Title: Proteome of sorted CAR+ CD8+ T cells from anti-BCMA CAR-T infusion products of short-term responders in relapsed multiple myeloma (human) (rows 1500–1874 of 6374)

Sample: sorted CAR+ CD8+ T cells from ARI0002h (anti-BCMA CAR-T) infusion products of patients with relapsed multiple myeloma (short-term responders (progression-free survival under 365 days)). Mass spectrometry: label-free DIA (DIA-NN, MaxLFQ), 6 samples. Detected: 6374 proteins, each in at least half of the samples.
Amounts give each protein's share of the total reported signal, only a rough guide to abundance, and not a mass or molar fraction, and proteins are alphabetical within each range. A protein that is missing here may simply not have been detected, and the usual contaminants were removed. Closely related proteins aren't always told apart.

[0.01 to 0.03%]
AAAS, Aladin
AAK1, AP2-associated protein kinase 1
ABHD10, Palmitoyl-protein thioesterase ABHD10, mitochondrial
ABI3, ABI gene family member 3
ACOT9, Acyl-coenzyme A thioesterase 9, mitochondrial
ACSL3, Fatty acid CoA ligase Acsl3
AGTRAP, Type-1 angiotensin II receptor-associated protein
AIMP1, Aminoacyl tRNA synthase complex-interacting multifunctional protein 1
ALG5, Dolichyl-phosphate beta-glucosyltransferase
APOL3, Apolipoprotein L3
AQR, RNA helicase aquarius
ARHGEF2, Rho guanine nucleotide exchange factor 2
ARL1, ADP-ribosylation factor-like protein 1
ARL6IP6, ADP-ribosylation factor-like protein 6-interacting protein 6
ASMTL, Probable bifunctional dTTP/UTP pyrophosphatase/methyltransferase protein
ATP6V0D1, V-type proton ATPase subunit d 1
ATP6V1G1, V-type proton ATPase subunit G 1
AUH, Methylglutaconyl-CoA hydratase, mitochondrial
BCAT2, Branched-chain-amino-acid aminotransferase, mitochondrial
BRI3BP, BRI3-binding protein
CASP1, Caspase-1
CCDC124, Coiled-coil domain-containing protein 124
CD70, CD70 antigen
CDK11B, Cyclin-dependent kinase 11B
CDK5RAP3, CDK5 regulatory subunit-associated protein 3
CDS2, Phosphatidate cytidylyltransferase 2
CFAP20, Cilia- and flagella-associated protein 20
CHERP, Calcium homeostasis endoplasmic reticulum protein
CHMP1A, Charged multivesicular body protein 1a
CLPP, ATP-dependent Clp protease proteolytic subunit, mitochondrial
CLPTM1, Putative lipid scramblase CLPTM1
CLTB, Clathrin light chain B
COPE, Coatomer subunit epsilon
COPS8, COP9 signalosome complex subunit 8
CPSF1, Cleavage and polyadenylation specificity factor subunit 1
CRYZ, Quinone oxidoreductase
DDX50, ATP-dependent RNA helicase DDX50
DENND4B, DENN domain-containing protein 4B
DENR, Density-regulated protein
DERL1, Derlin-1
DGKA, Diacylglycerol kinase alpha
DHFR, Dihydrofolate reductase
DNAJC3, DnaJ homolog subfamily C member 3
DNM3, Dynamin-3
DYNC1I2, Cytoplasmic dynein 1 intermediate chain 2
EDC4, Enhancer of mRNA-decapping protein 4
EEF1E1, Eukaryotic translation elongation factor 1 epsilon-1
EEFSEC, Selenocysteine-specific elongation factor
EIF2A, Eukaryotic translation initiation factor 2A
EIF3I, Eukaryotic translation initiation factor 3 subunit I
EMC1, ER membrane protein complex subunit 1
EMC2, ER membrane protein complex subunit 2
EMC4, ER membrane protein complex subunit 4
EML2, Echinoderm microtubule-associated protein-like 2
ENY2, Transcription and mRNA export factor ENY2
FAM120A, Constitutive coactivator of PPAR-gamma-like protein 1
FRYL, Protein furry homolog-like
FTSJ3, pre-rRNA 2'-O-ribose RNA methyltransferase FTSJ3
GALK1, Galactokinase
GALNT2, Polypeptide N-acetylgalactosaminyltransferase 2
GATAD2A, Transcriptional repressor p66-alpha
GBE1, 1,4-alpha-glucan-branching enzyme
GCC1, GRIP and coiled-coil domain-containing protein 1
GFPT1, Glutamine--fructose-6-phosphate aminotransferase [isomerizing] 1
GLYR1, Cytokine-like nuclear factor N-PAC
GRHPR, Glyoxylate reductase/hydroxypyruvate reductase
GTF2F1, General transcription factor IIF subunit 1
HEATR1, HEAT repeat-containing protein 1
HIGD2A, HIG1 domain family member 2A, mitochondrial
HMGCL, Hydroxymethylglutaryl-CoA lyase, mitochondrial
HUWE1, E3 ubiquitin-protein ligase HUWE1
IAH1, Isoamyl acetate-hydrolyzing esterase 1 homolog
IKZF3, Zinc finger protein Aiolos
IL2RG, Cytokine receptor common subunit gamma
INPP5D, Phosphatidylinositol 3,4,5-trisphosphate 5-phosphatase 1
IPO7, Importin-7
IRF3, Interferon regulatory factor 3
ISOC1, Isochorismatase domain-containing protein 1
LPXN, Leupaxin
LRCH4, Leucine-rich repeat and calponin homology domain-containing protein 4
LSM14A, Protein LSM14 homolog A
LYPLA1, Acyl-protein thioesterase 1
MAGT1, Dolichyl-diphosphooligosaccharide--protein glycosyltransferase subunit MAGT1
MAP1LC3B2/MAP1LC3B, Microtubule-associated protein 1 light chain 3 beta 2
MAP4K1, Mitogen-activated protein kinase kinase kinase kinase 1
MAPK14, Mitogen-activated protein kinase 14
MCCC2, Methylcrotonoyl-CoA carboxylase beta chain, mitochondrial
MESD, LRP chaperone MESD
METAP1, Methionine aminopeptidase 1
MRPL1, Large ribosomal subunit protein uL1m
MRPL12, Large ribosomal subunit protein bL12m
MRPL19, Large ribosomal subunit protein bL19m
MRPL21, Large ribosomal subunit protein bL21m
MRPL37, Large ribosomal subunit protein mL37
MT-ATP8, ATP synthase F(0) complex subunit 8
MTAP, S-methyl-5'-thioadenosine phosphorylase
MTREX, Exosome RNA helicase MTR4
MYG1, MYG1 exonuclease
NAE1, NEDD8-activating enzyme E1 regulatory subunit
NAGA, Alpha-N-acetylgalactosaminidase
NANS, N-acetylneuraminate-9-phosphate synthase
NCAPD3, Condensin-2 complex subunit D3
NCAPG2, Condensin-2 complex subunit G2
NCLN, BOS complex subunit NCLN
NDUFB7, NADH dehydrogenase [ubiquinone] 1 beta subcomplex subunit 7
NDUFC2, NADH dehydrogenase [ubiquinone] 1 subunit C2
NDUFS7, NADH dehydrogenase [ubiquinone] iron-sulfur protein 7, mitochondrial
NIPSNAP1, Protein NipSnap homolog 1
NMT1, Glycylpeptide N-tetradecanoyltransferase 1
NPC2, NPC intracellular cholesterol transporter 2
NPLOC4, Nuclear protein localization protein 4 homolog
NSUN2, RNA cytosine C(5)-methyltransferase NSUN2
NUDCD1, NudC domain-containing protein 1
NUP160, Nuclear pore complex protein Nup160
NUP85, Nuclear pore complex protein Nup85
NUSAP1, Nucleolar and spindle-associated protein 1
OCC1, Overexpressed in colon carcinoma 1 protein
PAPSS1, Bifunctional 3'-phosphoadenosine 5'-phosphosulfate synthase 1
PARG, Poly(ADP-ribose) glycohydrolase
PARVG, Gamma-parvin
PCNP, PEST proteolytic signal-containing nuclear protein
PCYT1A, Choline-phosphate cytidylyltransferase A
PDCD5, Programmed cell death protein 5
PDLIM1, PDZ and LIM domain protein 1
POLDIP3, Polymerase delta-interacting protein 3
POR, NADPH--cytochrome P450 reductase
PPIF, Peptidyl-prolyl cis-trans isomerase F, mitochondrial
PPP6R1, Serine/threonine-protein phosphatase 6 regulatory subunit 1
PRP4K, Serine/threonine-protein kinase PRP4 homolog
PRPF40A, Pre-mRNA-processing factor 40 homolog A
PSMD5, 26S proteasome non-ATPase regulatory subunit 5
PSMG1, Proteasome assembly chaperone 1
PTPN7, Tyrosine-protein phosphatase non-receptor type 7
PYGB, Glycogen phosphorylase, brain form
RAD50, DNA repair protein RAD50
RAP1GDS1, Rap1 GTPase-GDP dissociation stimulator 1
RBM15, RNA-binding protein 15
RBM22, Pre-mRNA-splicing factor RBM22
RGS10, Regulator of G-protein signaling 10
RGS19, Regulator of G-protein signaling 19
RHOT2, Mitochondrial Rho GTPase 2
RIF1, Telomere-associated protein RIF1
RIOX1, Ribosomal oxygenase 1
RNPEP, Aminopeptidase B
RPRD1B, Regulation of nuclear pre-mRNA domain-containing protein 1B
RPS15, Small ribosomal subunit protein uS19
RRS1, Ribosome biogenesis regulatory protein homolog
RTN3, Reticulon-3
S100A10, Protein S100-A10
SEC62, Translocation protein SEC62
SELPLG, P-selectin glycoprotein ligand 1
SF3A2, Splicing factor 3A subunit 2
SH3KBP1, SH3 domain-containing kinase-binding protein 1
SIGMAR1, Sigma non-opioid intracellular receptor 1
SIN3A, Paired amphipathic helix protein Sin3a
SLC25A22, Mitochondrial glutamate carrier 1
SLC35B2, Adenosine 3'-phospho 5'-phosphosulfate transporter 1
SMAD2, Mothers against decapentaplegic homolog 2
SMCHD1, Structural maintenance of chromosomes flexible hinge domain-containing protein 1
SNAP23, Synaptosomal-associated protein 23
SPAG9, C-Jun-amino-terminal kinase-interacting protein 4
STAT3, Signal transducer and activator of transcription 3
STING1, Stimulator of interferon genes protein
STK4, Serine/threonine-protein kinase 4
STX4, Syntaxin-4
STX7, Syntaxin-7
STXBP2, Syntaxin-binding protein 2
SYNGR2, Synaptogyrin-2
SYPL1, Synaptophysin-like protein 1
TBL1XR1, F-box-like/WD repeat-containing protein TBL1XR1
TCOF1, Treacle protein
THOC2, THO complex subunit 2
THOC7, THO complex subunit 7
TIMM50, Mitochondrial import inner membrane translocase subunit TIM50
TIMM9, Mitochondrial import inner membrane translocase subunit Tim9
TMEM205, Transmembrane protein 205
TPT1, Translationally-controlled tumor protein
TRA2A, Transformer-2 protein homolog alpha
TRABD, TraB domain-containing protein
TRIM25, E3 ubiquitin/ISG15 ligase TRIM25
TSTD1, Thiosulfate:glutathione sulfurtransferase
TTLL12, Tubulin--tyrosine ligase-like protein 12
UBA3, NEDD8-activating enzyme E1 catalytic subunit
UBA6, Ubiquitin-like modifier-activating enzyme 6
UBXN4, UBX domain-containing protein 4
USP10, Ubiquitin carboxyl-terminal hydrolase 10
VKORC1, Vitamin K epoxide reductase complex subunit 1
WDR18, WD repeat-containing protein 18
XPNPEP1, Xaa-Pro aminopeptidase 1

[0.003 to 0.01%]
ABCD3, ATP-binding cassette sub-family D member 3
ACOT13, Acyl-coenzyme A thioesterase 13
ACTN1, Alpha-actinin-1
ADA2, Adenosine deaminase 2
AFG3L2, Mitochondrial inner membrane m-AAA protease component AFG3L2
AHCYL1, S-adenosylhomocysteine hydrolase-like protein 1
AKAP13, A-kinase anchor protein 13
AP1G1, AP-1 complex subunit gamma-1
AP2A2, AP-2 complex subunit alpha-2
APBB1IP, Amyloid beta A4 precursor protein-binding family B member 1-interacting protein
ARHGAP30, Rho GTPase-activating protein 30
ATAD2, ATPase family AAA domain-containing protein 2
ATP13A1, Endoplasmic reticulum transmembrane helix translocase
ATP5PF, ATP synthase peripheral stalk subunit F6, mitochondrial
ATXN10, Ataxin-10
BCL11B, B-cell lymphoma/leukemia 11B
BCL2, Apoptosis regulator Bcl-2
BRIX1, Ribosome biogenesis protein BRX1 homolog
BUD31, Protein BUD31 homolog
CALU, Calumenin
CAMK4, Calcium/calmodulin-dependent protein kinase type IV
CARM1, Histone-arginine methyltransferase CARM1
CD2BP2, CD2 antigen cytoplasmic tail-binding protein 2
CD82, CD82 antigen
CD8B, T-cell surface glycoprotein CD8 beta chain
CGGBP1, CGG triplet repeat-binding protein 1
CHRAC1, Chromatin accessibility complex protein 1
CLINT1, Clathrin interactor 1
CMAS, N-acylneuraminate cytidylyltransferase
CNP, 2',3'-cyclic-nucleotide 3'-phosphodiesterase
COA3, Cytochrome c oxidase assembly factor 3 homolog, mitochondrial
COPS3, COP9 signalosome complex subunit 3
COPS4, COP9 signalosome complex subunit 4
CREB1, Cyclic AMP-responsive element-binding protein 1
CSNK2A2, Casein kinase II subunit alpha'
CTNNBL1, Beta-catenin-like protein 1
CYB5A, Cytochrome b5
CYB5R1, NADH-cytochrome b5 reductase 1
DDX41, Probable ATP-dependent RNA helicase DDX41
DIDO1, Death-inducer obliterator 1
DIS3, Exosome complex exonuclease RRP44
DNPEP, Aspartyl aminopeptidase
DOK2, Docking protein 2
DYNLL2, Dynein light chain 2, cytoplasmic
EIF2AK2, Interferon-induced, double-stranded RNA-activated protein kinase
ELMO2, Engulfment and cell motility protein 2
ERGIC3, Endoplasmic reticulum-Golgi intermediate compartment protein 3
ERH, Enhancer of rudimentary homolog
FANCI, Fanconi anemia group I protein
FAR1, Fatty acyl-CoA reductase 1
FUT7, Alpha-(1,3)-fucosyltransferase 7
G3BP2, Ras GTPase-activating protein-binding protein 2
GBF1, Golgi-specific brefeldin A-resistance guanine nucleotide exchange factor 1
GCLM, Glutamate--cysteine ligase regulatory subunit
GLUL, Glutamine synthetase
GNL3, Guanine nucleotide-binding protein-like 3
GNS, N-acetylglucosamine-6-sulfatase
GTF2B, Transcription initiation factor IIB
GTF3C5, General transcription factor 3C polypeptide 5
GTPBP1, GTP-binding protein 1
HELLS, Lymphoid-specific helicase
HVCN1, Voltage-gated hydrogen channel 1
IDH3B, Isocitrate dehydrogenase [NAD] subunit beta, mitochondrial
IER3IP1, Immediate early response 3-interacting protein 1
IK, Protein Red
INCENP, Inner centromere protein
IRF4, Interferon regulatory factor 4
KIF11, Kinesin-like protein KIF11
KIF22, Kinesin-like protein KIF22
KIFC1, Kinesin-like protein KIFC1
KTN1, Kinectin
LAG3, Lymphocyte activation gene 3 protein
LAPTM5, Lysosomal-associated transmembrane protein 5
LIG1, DNA ligase 1
LRRC40, Leucine-rich repeat-containing protein 40
LSM6, U6 snRNA-associated Sm-like protein LSm6
LSM7, U6 snRNA-associated Sm-like protein LSm7
LUC7L3, Luc7-like protein 3
LYAR, Cell growth-regulating nucleolar protein
MBOAT7, Membrane-bound acylglycerophosphatidylinositol O-acyltransferase MBOAT7
MDN1, Midasin
MGAT2, Alpha-1,6-mannosyl-glycoprotein 2-beta-N-acetylglucosaminyltransferase
MIA3, Transport and Golgi organization protein 1 homolog
MRE11, Double-strand break repair protein MRE11
MRI1, Methylthioribose-1-phosphate isomerase
MRPL23, Large ribosomal subunit protein uL23m
MRPL45, Large ribosomal subunit protein mL45
MRPS5, Small ribosomal subunit protein uS5m
MYADM, Myeloid-associated differentiation marker
MYO18A, Unconventional myosin-XVIIIa
NCSTN, Nicastrin
NDUFA2, NADH dehydrogenase [ubiquinone] 1 alpha subcomplex subunit 2
NDUFB8, NADH dehydrogenase [ubiquinone] 1 beta subcomplex subunit 8, mitochondrial
NOC2L, Nucleolar complex protein 2 homolog
NOL7, U3 small nucleolar RNA-associated protein NOL7
NOMO1, BOS complex subunit NOMO1
NOSIP, Nitric oxide synthase-interacting protein
NPTN, Neuroplastin
NRM, Nurim
NUP88, Nuclear pore complex protein Nup88
OAS2, 2'-5'-oligoadenylate synthase 2
OGT, UDP-N-acetylglucosamine--peptide N-acetylglucosaminyltransferase 110 kDa subunit
OPA1, Dynamin-like GTPase OPA1, mitochondrial
PARP14, Protein mono-ADP-ribosyltransferase PARP14
PBRM1, Protein polybromo-1
PDS5B, Sister chromatid cohesion protein PDS5 homolog B
PFDN2, Prefoldin subunit 2
PITPNB, Phosphatidylinositol transfer protein beta isoform
PKLR, Pyruvate kinase PKLR
PLD3, 5'-3' exonuclease PLD3
PNPT1, Polyribonucleotide nucleotidyltransferase 1, mitochondrial
POLR2D, DNA-directed RNA polymerase II subunit RPB4
PPIH, Peptidyl-prolyl cis-trans isomerase H
PPIP5K2, Inositol hexakisphosphate and diphosphoinositol-pentakisphosphate kinase 2
PPP1R14B, Protein phosphatase 1 regulatory subunit 14B
PPP4C, Serine/threonine-protein phosphatase 4 catalytic subunit
PRDX4, Peroxiredoxin-4
PRMT5, Protein arginine N-methyltransferase 5
PSAP, Prosaposin
PSMB7, Proteasome subunit beta type-7
PUS1, Pseudouridylate synthase 1 homolog
RAB43, Ras-related protein Rab-43
RABIF, Guanine nucleotide exchange factor MSS4
RAE1, mRNA export factor RAE1
RANBP3, Ran-binding protein 3
RASSF2, Ras association domain-containing protein 2
RBBP7, Histone-binding protein RBBP7
RBM10, RNA-binding protein 10
RELA, Transcription factor p65
RER1, Protein RER1
RETREG3, Reticulophagy regulator 3
RHEB, GTP-binding protein Rheb
RIOX2, Ribosomal oxygenase 2
RO60, RNA-binding protein RO60
RPL39/RPL39P5, Large ribosomal subunit protein eL39
RPS4Y1, Small ribosomal subunit protein eS4, Y isoform 1
RRBP1, Ribosome-binding protein 1
RTF1, RNA polymerase-associated protein RTF1 homolog
SAFB2, Scaffold attachment factor B2
SCCPDH, Saccharopine dehydrogenase-like oxidoreductase
SCFD1, Sec1 family domain-containing protein 1
SCP2, Sterol carrier protein 2
SEC24A, Protein transport protein Sec24A
SEC24B, Protein transport protein Sec24B
SEL1L, Protein sel-1 homolog 1
SELENOH, Selenoprotein H
SELENOT, Thioredoxin reductase-like selenoprotein T
SEMA4D, Semaphorin-4D
SFT2D2, Vesicle transport protein SFT2B
SFXN3, Sideroflexin-3
SIT1, Signaling threshold-regulating transmembrane adapter 1
SLC30A7, Zinc transporter 7
SMNDC1, Survival of motor neuron-related-splicing factor 30
SNAPIN, SNARE-associated protein Snapin
SP110, Sp110 nuclear body protein
SPTLC2, Serine palmitoyltransferase 2
SRRM1, Serine/arginine repetitive matrix protein 1
SRSF10, Serine/arginine-rich splicing factor 10
STRAP, Serine-threonine kinase receptor-associated protein
STRN, Striatin
SUPT6H, Transcription elongation factor SPT6
SYNE3, Nesprin-3
TBL3, Transducin beta-like protein 3
TERF2, Telomeric repeat-binding factor 2
TERF2IP, Telomeric repeat-binding factor 2-interacting protein 1
THYN1, Thymocyte nuclear protein 1
TMED2, Transmembrane emp24 domain-containing protein 2
TMEM30A, Cell cycle control protein 50A
TRADD, Tumor necrosis factor receptor type 1-associated DEATH domain protein
TXLNA, Alpha-taxilin
TXNDC17, Thioredoxin domain-containing protein 17
UMPS, Uridine 5'-monophosphate synthase
UNC13D, Protein unc-13 homolog D
UNC45A, Protein unc-45 homolog A
UQCRB, Cytochrome b-c1 complex subunit 7
VAT1, Synaptic vesicle membrane protein VAT-1 homolog
VPS11, Vacuolar protein sorting-associated protein 11 homolog
VPS29, Vacuolar protein sorting-associated protein 29
WASF2, Actin-binding protein WASF2
WDR43, WD repeat-containing protein 43
WNK1, Serine/threonine-protein kinase WNK1
XPO7, Exportin-7
XPOT, Exportin-T
XRCC1, DNA repair protein XRCC1
ZC3H11A, Zinc finger CCCH domain-containing protein 11A
ZC3H18, Zinc finger CCCH domain-containing protein 18